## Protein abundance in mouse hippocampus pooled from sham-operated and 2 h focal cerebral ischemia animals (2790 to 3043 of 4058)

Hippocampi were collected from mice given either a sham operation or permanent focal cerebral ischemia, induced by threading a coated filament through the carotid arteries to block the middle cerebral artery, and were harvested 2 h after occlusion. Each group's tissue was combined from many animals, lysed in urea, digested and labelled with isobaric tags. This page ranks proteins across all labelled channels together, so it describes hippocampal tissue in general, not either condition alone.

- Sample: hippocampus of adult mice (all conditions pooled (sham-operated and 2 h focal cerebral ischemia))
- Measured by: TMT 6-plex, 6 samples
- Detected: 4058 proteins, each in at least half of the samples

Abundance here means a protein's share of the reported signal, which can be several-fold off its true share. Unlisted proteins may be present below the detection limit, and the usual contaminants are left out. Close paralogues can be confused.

- Zzef1 (Zinc finger ZZ-type and EF-hand domain-containing protein 1) | 42 ppm
- Ube2z (Ubiquitin-conjugating enzyme E2 Z) | 42 ppm
- Nrbp1 (Nuclear receptor-binding protein) | 42 ppm
- Slc7a5 (Large neutral amino acids transporter small subunit 1) | 42 ppm
- Syt5 (Synaptotagmin-5) | 42 ppm
- Sra1 (Steroid receptor RNA activator 1) | 42 ppm
- Birc6 (Dual E2 ubiquitin-conjugating enzyme/E3 ubiquitin-protein ligase BIRC6) | 42 ppm
- Col4a2 (Collagen alpha-2(IV) chain) | 42 ppm
- Psph (Phosphoserine phosphatase) | 41 ppm
- Lypla1 (Acyl-protein thioesterase 1) | 41 ppm
- Ubr1 (E3 ubiquitin-protein ligase UBR1) | 41 ppm
- Ythdc2 (3'-5' RNA helicase YTHDC2) | 41 ppm
- Rgs7bp (Regulator of G-protein signaling 7-binding protein) | 41 ppm
- Sema4d (Semaphorin-4D) | 41 ppm
- Cnot10 (CCR4-NOT transcription complex subunit 10) | 41 ppm
- Chchd2 (Coiled-coil-helix-coiled-coil-helix domain-containing protein 2) | 41 ppm
- Mrpl58 (Large ribosomal subunit protein mL62) | 41 ppm
- Rmnd1 (Required for meiotic nuclear division protein 1 homolog) | 41 ppm
- Akap12 (A-kinase anchor protein 12) | 41 ppm
- Plxna2 (Plexin-A2) | 41 ppm
- Pcyox1 (Prenylcysteine oxidase 1) | 41 ppm
- Isoc2a (Isochorismatase domain-containing protein 2A) | 41 ppm
- Dock10 (Dedicator of cytokinesis protein 10) | 41 ppm
- Wipf2 (WAS/WASL-interacting protein family member 2) | 41 ppm
- Sirt5 (NAD-dependent protein deacylase sirtuin-5, mitochondrial) | 41 ppm
- Capza1 (F-actin-capping protein subunit alpha-1) | 41 ppm
- Ubfd1 (Ubiquitin domain-containing protein UBFD1) | 41 ppm
- Jagn1 (Protein jagunal homolog 1) | 40 ppm
- Txnrd2 (Thioredoxin reductase 2, mitochondrial) | 40 ppm
- Ttpal (Alpha-tocopherol transfer protein-like) | 40 ppm
- Cd38 (ADP-ribosyl cyclase/cyclic ADP-ribose hydrolase 1) | 40 ppm
- Ctsl (Procathepsin L) | 40 ppm
- Fem1aa/Fem1al (Protein fem-1 homolog A-A) | 40 ppm
- Tstd3 (Thiosulfate sulfurtransferase/rhodanese-like domain-containing protein 3) | 40 ppm
- Stard5 (StAR-related lipid transfer protein 5) | 40 ppm
- Acot1 (Acyl-coenzyme A thioesterase 1) | 40 ppm
- Araf (Serine/threonine-protein kinase A-Raf) | 40 ppm
- Apool (MICOS complex subunit Mic27) | 40 ppm
- Plcd1 (1-phosphatidylinositol 4,5-bisphosphate phosphodiesterase delta-1) | 40 ppm
- Pnkd (Probable thioesterase PNKD) | 40 ppm
- Gpc5 (Glypican-5) | 40 ppm
- Gabra5 (Gamma-aminobutyric acid receptor subunit alpha-5) | 40 ppm
- Cacnb4 (Voltage-dependent L-type calcium channel subunit beta-4) | 40 ppm
- Ranbp9 (Ran-binding protein 9) | 40 ppm
- Mrrf (Ribosome-recycling factor, mitochondrial) | 40 ppm
- Atl3 (Atlastin-3) | 40 ppm
- Isca2 (Iron-sulfur cluster assembly 2 homolog, mitochondrial) | 40 ppm
- Scyl2 (SCY1-like protein 2) | 40 ppm
- Rpa1 (Replication protein A 70 kDa DNA-binding subunit) | 40 ppm
- Ttbk1 (Tau-tubulin kinase 1) | 40 ppm
- Slc4a7 (Sodium bicarbonate cotransporter 3) | 40 ppm
- Zdhhc5 (Palmitoyltransferase ZDHHC5) | 40 ppm
- Dars2 (Aspartate--tRNA ligase, mitochondrial) | 40 ppm
- Ddx46 (Probable ATP-dependent RNA helicase DDX46) | 40 ppm
- Pum1 (Pumilio homolog 1) | 39 ppm
- Htr1a/Pals1 (5-hydroxytryptamine receptor 1A) | 39 ppm
- Srpra (Signal recognition particle receptor subunit alpha) | 39 ppm
- Katnal1 (Katanin p60 ATPase-containing subunit A-like 1) | 39 ppm
- Stk32c (Serine/threonine-protein kinase 32C) | 39 ppm
- Fbxo6 (F-box only protein 6) | 39 ppm
- Sltm (SAFB-like transcription modulator) | 39 ppm
- Rps6kb1/Rps6kb2 (Ribosomal protein S6 kinase beta-1) | 39 ppm
- Rbm26 (RNA-binding protein 26) | 39 ppm
- Ccdc126 (Coiled-coil domain-containing protein 126) | 39 ppm
- G3bp1 (Ras GTPase-activating protein-binding protein 1) | 39 ppm
- Zc3h4 (Zinc finger CCCH domain-containing protein 4) | 39 ppm
- Tgm2 (Protein-glutamine gamma-glutamyltransferase 2) | 39 ppm
- Tgoln1/Tgoln2 (Trans-Golgi network integral membrane protein 1) | 39 ppm
- Sez6l2 (Seizure 6-like protein 2) | 39 ppm
- Lgr6 (Leucine-rich repeat-containing G-protein coupled receptor 6) | 39 ppm
- C2cd5 (C2 domain-containing protein 5) | 39 ppm
- Hsd17b11 (Estradiol 17-beta-dehydrogenase 11) | 39 ppm
- Scrg1 (Scrapie-responsive protein 1) | 39 ppm
- Nit2 (Omega-amidase NIT2) | 39 ppm
- Lman1 (Protein ERGIC-53) | 39 ppm
- Cryzl2 (Quinone oxidoreductase-like protein 2) | 39 ppm
- Insr (Insulin receptor) | 39 ppm
- Mrps27 (Small ribosomal subunit protein mS27) | 39 ppm
- Atg16l1 (Autophagy-related protein 16-1) | 39 ppm
- Iba57 (Iron-sulfur cluster assembly factor IBA57, mitochondrial) | 39 ppm
- Kazn (Kazrin) | 39 ppm
- Sec61b (Protein transport protein Sec61 subunit beta) | 39 ppm
- Bnip1 (Vesicle transport protein SEC20) | 39 ppm
- Srm (Spermidine synthase) | 38 ppm
- Lsm14a (Protein LSM14 homolog A) | 38 ppm
- Sncg (Gamma-synuclein) | 38 ppm
- Xpot (Exportin-T) | 38 ppm
- Sdf4 (45 kDa calcium-binding protein) | 38 ppm
- Emb (Embigin) | 38 ppm
- Adprh (ADP-ribosylhydrolase ARH1) | 38 ppm
- Mark1 (Serine/threonine-protein kinase MARK1) | 38 ppm
- Ahi1 (Jouberin) | 38 ppm
- Tmcc2 (Transmembrane and coiled-coil domains protein 2) | 38 ppm
- Exog (Nuclease EXOG, mitochondrial) | 38 ppm
- Ndufaf4 (NADH dehydrogenase [ubiquinone] 1 alpha subcomplex assembly factor 4) | 38 ppm
- Ate1 (Arginyl-tRNA--protein transferase 1) | 38 ppm
- Tmem47 (Transmembrane protein 47) | 38 ppm
- Luc7l (Putative RNA-binding protein Luc7-like 1) | 38 ppm
- Kcnn2 (Small conductance calcium-activated potassium channel protein 2) | 38 ppm
- Gdpgp1 (GDP-D-glucose phosphorylase 1) | 38 ppm
- Ddx6 (Probable ATP-dependent RNA helicase DDX6) | 38 ppm
- Gtf2i (General transcription factor II-I) | 38 ppm
- Snrpa (U1 small nuclear ribonucleoprotein A) | 38 ppm
- Daam2 (Disheveled-associated activator of morphogenesis 2) | 38 ppm
- Csnk1g2 (Casein kinase I isoform gamma-2) | 38 ppm
- Brsk2 (Serine/threonine-protein kinase BRSK2) | 38 ppm
- Wdr77 (Methylosome protein WDR77) | 38 ppm
- Srp14 (Signal recognition particle 14 kDa protein) | 37 ppm
- Mvb12b (Multivesicular body subunit 12B) | 37 ppm
- Slc44a2 (Choline transporter-like protein 2) | 37 ppm
- Gfpt1 (Glutamine--fructose-6-phosphate aminotransferase [isomerizing] 1) | 37 ppm
- Zyg11a (Protein zyg-11 homolog A) | 37 ppm
- Bhmt (Betaine--homocysteine S-methyltransferase 1) | 37 ppm
- Gpcpd1 (Glycerophosphocholine phosphodiesterase GPCPD1) | 37 ppm
- S100a16 (Protein S100-A16) | 37 ppm
- Inpp5j (Phosphatidylinositol 4,5-bisphosphate 5-phosphatase A) | 37 ppm
- Lama2 (Laminin subunit alpha-2) | 37 ppm
- Mocs3 (Adenylyltransferase and sulfurtransferase MOCS3) | 37 ppm
- Mta1 (Metastasis-associated protein MTA1) | 37 ppm
- Serinc5 (Serine incorporator 5) | 37 ppm
- Ubxn2b (UBX domain-containing protein 2B) | 37 ppm
- Chd4 (Chromodomain-helicase-DNA-binding protein 4) | 37 ppm
- Mindy2 (Ubiquitin carboxyl-terminal hydrolase MINDY-2) | 37 ppm
- Nqo1 (NAD(P)H dehydrogenase [quinone] 1) | 37 ppm
- Uqcc2 (Ubiquinol-cytochrome c reductase complex assembly factor 2) | 37 ppm
- Ppp2r2c (Serine/threonine-protein phosphatase 2A 55 kDa regulatory subunit B gamma isoform) | 37 ppm
- Trappc6b (Trafficking protein particle complex subunit 6B) | 37 ppm
- Rasgrp1 (RAS guanyl-releasing protein 1) | 37 ppm
- Parp1 (Poly [ADP-ribose] polymerase 1) | 37 ppm
- Agpat4 (1-acyl-sn-glycerol-3-phosphate acyltransferase delta) | 37 ppm
- Sart3 (Spliceosome associated factor 3, U4/U6 recycling protein) | 37 ppm
- Msrb2 (Methionine-R-sulfoxide reductase B2, mitochondrial) | 37 ppm
- Mcoln1 (Mucolipin-1) | 37 ppm
- Cox7b (Cytochrome c oxidase subunit 7B, mitochondrial) | 37 ppm
- Me2 (NAD-dependent malic enzyme, mitochondrial) | 37 ppm
- Hopx (Homeodomain-only protein) | 36 ppm
- Sdf2l1 (Stromal cell-derived factor 2-like protein 1) | 36 ppm
- Ptpn9 (Tyrosine-protein phosphatase non-receptor type 9) | 36 ppm
- Tiam2 (Rho guanine nucleotide exchange factor TIAM2) | 36 ppm
- Clpb (Mitochondrial disaggregase) | 36 ppm
- Smpd1 (Sphingomyelin phosphodiesterase) | 36 ppm
- Fam81a (Protein FAM81A) | 36 ppm
- Ranbp6 (Ran-binding protein 6) | 36 ppm
- Htatsf1 (17S U2 SnRNP complex component HTATSF1) | 36 ppm
- Ptprn (Receptor-type tyrosine-protein phosphatase-like N) | 36 ppm
- Slc39a10 (Zinc transporter ZIP10) | 36 ppm
- Polr2a (DNA-directed RNA polymerase II subunit RPB1) | 36 ppm
- Preb (Guanine nucleotide-exchange factor SEC12) | 36 ppm
- Ccdc90b (Coiled-coil domain-containing protein 90B, mitochondrial) | 36 ppm
- Tbck (TBC domain-containing protein kinase-like protein) | 36 ppm
- Rmc1 (Regulator of MON1-CCZ1 complex) | 36 ppm
- Nck1 (SH2/SH3 adapter protein Nck1) | 36 ppm
- Purg (Purine-rich element-binding protein gamma) | 36 ppm
- Rmnd5a (E3 ubiquitin-protein ligase RMND5A) | 36 ppm
- Otud6b (Deubiquitinase OTUD6B) | 36 ppm
- Csnk2b (Casein kinase II subunit beta) | 36 ppm
- Arhgef6 (Rho guanine nucleotide exchange factor 6) | 36 ppm
- Pafah1b2 (Platelet-activating factor acetylhydrolase IB subunit alpha2) | 36 ppm
- Ap3s2 (AP-3 complex subunit sigma-2) | 36 ppm
- Psmd14 (26S proteasome non-ATPase regulatory subunit 14) | 36 ppm
- Sart1 (U4/U6.U5 tri-snRNP-associated protein 1) | 36 ppm
- Prkab2 (5'-AMP-activated protein kinase subunit beta-2) | 36 ppm
- COA4 (Cytochrome c oxidase assembly factor 4 homolog, mitochondrial) | 35 ppm
- Stambp (STAM-binding protein) | 35 ppm
- Stk38l (Serine/threonine-protein kinase 38-like) | 35 ppm
- Kiaa1671 (Uncharacterized protein KIAA1671) | 35 ppm
- Prpf6 (Pre-mRNA-processing factor 6) | 35 ppm
- Ppig (Peptidyl-prolyl cis-trans isomerase G) | 35 ppm
- Mctp1 (Multiple C2 and transmembrane domain-containing protein 1) | 35 ppm
- Selenof (Selenoprotein F) | 35 ppm
- Ufd1 (Ubiquitin recognition factor in ER-associated degradation protein 1) | 35 ppm
- Ralb (Ras-related protein Ral-B) | 35 ppm
- Mlycd (Malonyl-CoA decarboxylase, mitochondrial) | 35 ppm
- Ube3b (Ubiquitin-protein ligase E3B) | 35 ppm
- Tax1bp1 (Tax1-binding protein 1 homolog) | 35 ppm
- Slc1a1 (Excitatory amino acid transporter 3) | 35 ppm
- Rbbp7 (Histone-binding protein RBBP7) | 35 ppm
- Cnot3 (CCR4-NOT transcription complex subunit 3) | 35 ppm
- Ddx3y (ATP-dependent RNA helicase DDX3Y) | 35 ppm
- Vac14 (Protein VAC14 homolog) | 35 ppm
- Cops8 (COP9 signalosome complex subunit 8) | 35 ppm
- Rnf123 (E3 ubiquitin-protein ligase RNF123) | 35 ppm
- Wdr13 (WD repeat-containing protein 13) | 35 ppm
- Pdcd4 (Programmed cell death protein 4) | 35 ppm
- Rb1cc1 (RB1-inducible coiled-coil protein 1) | 35 ppm
- Snu13 (NHP2-like protein 1) | 34 ppm
- Akt2 (RAC-beta serine/threonine-protein kinase) | 34 ppm
- Dnajc8 (DnaJ homolog subfamily C member 8) | 34 ppm
- Larp4b (La-related protein 4B) | 34 ppm
- Dip2a (Disco-interacting protein 2 homolog A) | 34 ppm
- Cherp (Calcium homeostasis endoplasmic reticulum protein) | 34 ppm
- Rab9b (Ras-related protein Rab-9B) | 34 ppm
- Hacd2 (Very-long-chain (3R)-3-hydroxyacyl-CoA dehydratase 2) | 34 ppm
- Lman2l (VIP36-like protein) | 34 ppm
- Abhd11 (sn-1-specific diacylglycerol lipase ABHD11) | 34 ppm
- Mrtfb (Myocardin-related transcription factor B) | 34 ppm
- Ube2h (Ubiquitin-conjugating enzyme E2 H) | 34 ppm
- Maco1 (Macoilin) | 34 ppm
- Shmt2 (Serine hydroxymethyltransferase, mitochondrial) | 34 ppm
- Mup18/Mup6/Mup11/… (Major urinary protein 18) | 34 ppm
- Chga (Chromogranin-A) | 34 ppm
- Magohb/Magoh (Protein mago nashi homolog 2) | 34 ppm
- Rsu1 (Ras suppressor protein 1) | 34 ppm
- Dctn5 (Dynactin subunit 5) | 34 ppm
- Dynlrb1 (Dynein light chain roadblock-type 1) | 34 ppm
- Usp47 (Ubiquitin carboxyl-terminal hydrolase 47) | 34 ppm
- Numb (Protein numb homolog) | 34 ppm
- Rwdd1 (RWD domain-containing protein 1) | 34 ppm
- Acan (Aggrecan core protein) | 34 ppm
- Cpeb2 (Cytoplasmic polyadenylation element-binding protein 2) | 34 ppm
- L2hgdh (L-2-hydroxyglutarate dehydrogenase, mitochondrial) | 34 ppm
- Rab9a (Ras-related protein Rab-9A) | 33 ppm
- Cacna1c/Cacna1d (Voltage-dependent L-type calcium channel subunit alpha-1C) | 33 ppm
- Neo1 (Neogenin) | 33 ppm
- Wdr41 (WD repeat-containing protein 41) | 33 ppm
- Cnih2 (Protein cornichon homolog 2) | 33 ppm
- Smad4 (Mothers against decapentaplegic homolog 4) | 33 ppm
- Rabggtb (Geranylgeranyl transferase type-2 subunit beta) | 33 ppm
- Cpne2 (Copine-2) | 33 ppm
- Coro2a (Coronin-2A) | 33 ppm
- Kcnip2 (A-type potassium channel modulatory protein KCNIP2) | 33 ppm
- Prdx4 (Peroxiredoxin-4) | 33 ppm
- Slitrk5 (SLIT and NTRK-like protein 5) | 33 ppm
- Elp3 (Elongator complex protein 3) | 33 ppm
- Chtop (Chromatin target of PRMT1 protein) | 33 ppm
- Ergic1 (Endoplasmic reticulum-Golgi intermediate compartment protein 1) | 33 ppm
- Ccdc124 (Coiled-coil domain-containing protein 124) | 33 ppm
- Vps37b (Vacuolar protein sorting-associated protein 37B) | 33 ppm
- Aldh3b1 (Aldehyde dehydrogenase family 3 member B1) | 33 ppm
- Gnpda2 (Glucosamine-6-phosphate deaminase 2) | 32 ppm
- Abcf1 (ATP-binding cassette sub-family F member 1) | 32 ppm
- Mrpl19 (Large ribosomal subunit protein bL19m) | 32 ppm
- Nectin3 (Nectin-3) | 32 ppm
- Bclaf1 (Bcl-2-associated transcription factor 1) | 32 ppm
- Nup93 (Nuclear pore complex protein Nup93) | 32 ppm
- Lsm8 (U6 snRNA-associated Sm-like protein LSm8) | 32 ppm
- Zc3h15 (Zinc finger CCCH domain-containing protein 15) | 32 ppm
- Lrsam1 (E3 ubiquitin-protein ligase LRSAM1) | 32 ppm
- Mrps23 (Small ribosomal subunit protein mS23) | 32 ppm
- Crip2 (Cysteine-rich protein 2) | 32 ppm
- Srsf3 (Serine/arginine-rich splicing factor 3) | 32 ppm
- Cldn10 (Claudin-10) | 32 ppm
- Ptcd1 (Pentatricopeptide repeat-containing protein 1, mitochondrial) | 32 ppm
- Srp9 (Signal recognition particle 9 kDa protein) | 32 ppm
- Pten (Phosphatidylinositol 3,4,5-trisphosphate 3-phosphatase and dual-specificity protein phosphatase PTEN) | 32 ppm
- Rbm17 (Splicing factor 45) | 32 ppm
- Appl2 (DCC-interacting protein 13-beta) | 32 ppm
- Dennd1a (DENN domain-containing protein 1A) | 32 ppm
- Sec23ip (SEC23-interacting protein) | 32 ppm
- Smarce1 (SWI/SNF-related matrix-associated actin-dependent regulator of chromatin subfamily E member 1) | 32 ppm
- Tmem245 (Transmembrane protein 245) | 32 ppm
- Ptgr3 (Prostaglandin reductase-3) | 32 ppm
- Eps8 (Epidermal growth factor receptor kinase substrate 8) | 32 ppm
- Smarcd1 (SWI/SNF-related matrix-associated actin-dependent regulator of chromatin subfamily D member 1) | 32 ppm